BBC3 Bcl-2-binding component 3, isoforms 1/2 in Homo sapiens

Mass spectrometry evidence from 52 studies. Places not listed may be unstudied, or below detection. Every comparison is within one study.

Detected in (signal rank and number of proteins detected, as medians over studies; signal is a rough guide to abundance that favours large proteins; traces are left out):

• lymphoma cell lines — rank 2100 of 9100 (1 study)
• WM239A cells — rank 3000 of 7200 (1 study)
• AMO-1 cells — rank 3200 of 5300 (1 study)
• MOLM-13 cells — rank 3400 of 5800 (1 study)
• MM.1S cells — rank 3200 of 4600 (1 study)
• induced pluripotent stem cells — rank 4400 of 8700 (2 studies, 2600 to 6100)
• OCI-AML2 cells — rank 3700 of 6100 (1 study)
• KMS-34 cells — rank 3200 of 4700 (1 study)
• KCNR cells — rank 4500 of 8700 (1 study)
• SH-SY5Y cells — rank 4300 of 7900 (2 studies, 3200 to 5400)
• proximal tubular epithelial cells — rank 4000 of 6400 (1 study)
• HCT116 cells — rank 4100 of 6600 (2 studies, 3500 to 4800)
• MV4-11 cells — rank 4000 of 6000 (1 study)
• A549-ACE2 cells (Homo sapiens with Severe acute respiratory syndrome coronavirus 2) — rank 4000 of 5700 (1 study)
• HEK293 cells — rank 4800 of 7900 (4 studies, 2800 to 6100)
• GSC456 glioblastoma stem cells — rank 4800 of 7000 (1 study)
• A549 cells — rank 4900 of 7200 (3 studies, 3300 to 4900)
• HepG2 cells — rank 5300 of 7800 (1 study)
• HT-1080 cells — rank 5800 of 8900 (1 study)
• embryoid bodies — rank 6100 of 9500 (1 study)
• MAST109 cells — rank 5900 of 8700 (1 study)
• LS180 cells — rank 7100 of 11000 (1 study)

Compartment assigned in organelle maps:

• mitochondrial membrane — HCC827 cells
• plasma membrane (UniProt gives mitochondrion) — U251 cells
• mitochondrion — HEK293 cells

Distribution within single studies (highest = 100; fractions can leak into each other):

• biliary tract cancer cell lines 100, haematopoietic and lymphoid cancer cell lines 95, prostate cancer cell lines 69, kidney cancer cell lines 61, down to central nervous system cancer cell lines 29
• HCC1419 cells 100, CAL-51 cells 76, BT-20 cells 63, HCC1143 cells 61, down to HCC38 cells 43
• SUM185PE cells 100, HCC1937 cells 60, BT-549 cells 53, HCC1599 cells 46, down to HCC2157 cells 32
• 380 cells 100, TMD5 cells 76, TALL-104 cells 76, LC4-1 cells 74, down to NALM-16 cells 13

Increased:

• human A375 melanoma cells | gemcitabine (20 nM, 24 h) vs untreated | 2.2× (n=3)
• human A375 melanoma cells | vemurafenib (24 h) vs untreated | 2× (n=3)
• human A549 lung carcinoma cells | cisplatin vs dimethylformamide vehicle | 2× (n=5)
• human Caco-2 cells | TNFa-mix vs untreated | quantified only in TNFa-mix (n=6)
• subcellular fractions of human fibroblast cells | Sendai virus infection vs uninfected | 3.4× (n=3)
• human GSC456 glioblastoma stem cells | YRDC knockdown vs control knockdown, both in high threonine medium | 1.4× (n=4)
• human HCT116 cells with auxin-inducible degron-tagged UPF1 | auxin-induced UPF1 depletion (12 h) vs DMSO | 1.9× (n=3)
• human HCT116 cells with auxin-inducible degron-tagged UPF1 | auxin-induced UPF1 depletion (15 h) vs DMSO | 2.2× (n=5)
• human HCT116 cells with auxin-inducible degron-tagged UPF1 | auxin-induced UPF1 depletion (18 h) vs DMSO | 2.7× (n=5)
• human HCT116 cells with auxin-inducible degron-tagged UPF1 | auxin-induced UPF1 depletion (24 h) vs DMSO | 2.6× (n=4)
• human HEK293T cells | MG132 vs DMSO in complete medium | 2.4× (n=4)
• human HEK293T cells | MLN4924 vs DMSO in complete medium | 1.9× (n=4)
• immature hepatocytes (day 16 of differentiation) derived from human embryonic stem cells | HNF4A DNA-binding domain deletion vs wild type, at day 16 | quantified only in Day 16 DBD mutant (n=4)
• human HT-1080 fibrosarcoma cells | RSL3 vs vehicle (DMSO) | 1.7× (n=3)
• human Huh7 cells | 10 µM DUBTAC A1 (48 h) vs DMSO | 2× (n=3)
• human Huh7 hepatoma cells | 10 mM FAC vs untreated | quantified only in 10 mM FAC (n=4)
• human Huh7 hepatoma cells | 10 mM FAC with copper vs untreated | quantified only in 10 mM Cu-FAC (n=4)
• proliferative early-passage human IMR90 lung fibroblasts | DMAG-17 (3 days) vs untreated | 3.1× (n=3)
• human Ff-I01 iPSCs differentiated into hepatocyte-like cells in 2D culture | day 7 of differentiation vs day 0 iPSCs | 3.4× (n=3)
• human Ff-I01 iPSCs differentiated into hepatocyte-like cells in 2D culture | day 9 of differentiation vs day 0 iPSCs | 2.3× (n=3)
• human MCF7 breast cancer cells | long-term estrogen deprivation vs parental regular medium | 5.3× (n=3)
• human MM.1S multiple myeloma cells | palbociclib (24 h) vs DMSO | 1.9× (n=2)
• human MM.1S multiple myeloma cells | YKL-06-102 (24 h) vs DMSO | 1.9× (n=2)
• human NB1 neuroblastoma cells | ALKAL2 with lorlatinib vs ALKAL2 alone, 24 h | 2.1× (n=2)
• human NCI-H1944 lung adenocarcinoma cells | IFN-γ (24 h) vs no IFN-γ, both with PTP4A1 siRNA | 1.6× (n=3)
• human NCI-H1944 lung adenocarcinoma cells | IFN-γ (48 h) vs no IFN-γ, both with PTP4A1 siRNA | 1.6× (n=3)
• in vitro differentiated human SGBS adipocytes | 10 µM TCBPA vs DMSO (8 days) | 2.2× (n=4)
• human VL-17A cells (HepG2 derivative overexpressing alcohol dehydrogenase and CYP2E1) | 100 mM ethanol for 48 h vs untreated | 1.5× (n=5)

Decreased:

• human HepG2 cells | PRMT6 knockout vs none, both in JMJD5 knockout cells | 1.9× (n=3)

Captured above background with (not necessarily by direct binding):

• anti-FLAG pull-downs of mitochondria from human HEK293 Flp-In T-REx cells | FLAG-TOM20 pull-down vs control pull-down | 7.9× (n=4)
• anti-FLAG pull-downs from mitochondria of human HEK293T cells | TOMM22-FLAG pull-down vs empty vector pull-down, both after tBu-PhoX crosslinking | quantified only in TOMM22-FLAG crosslinked (n=5)

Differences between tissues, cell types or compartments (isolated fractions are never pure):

• Homo sapiens CD4+ T cells | membrane/organelle fraction vs cytosol, resting cells | 2.5× higher (n=3)

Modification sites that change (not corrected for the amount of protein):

• S10 phosphorylation (Q9BXH1): FACS-sorted erythroid cells from in vitro differentiation of human CD34+ hematopoietic stem and progenitor cells | orthochromatic stage vs polychromatophilic stage | 4.3× higher (n=4)
• S160 phosphorylation (Q96PG8): human pancreatic ductal adenocarcinoma cells | copanlisib plus subasumstat (24 h) vs vehicle control (24 h) | 3.8× higher (n=3)
• S221 phosphorylation (Q96PG8): human cardiac myocytes (HCM) in culture | 10% serum (10 min) vs untreated | 2.6× higher (n=4)
• T216 phosphorylation (Q96PG8): human BT-474 cells | 10% serum (10 min) vs untreated | 67× higher (n=4)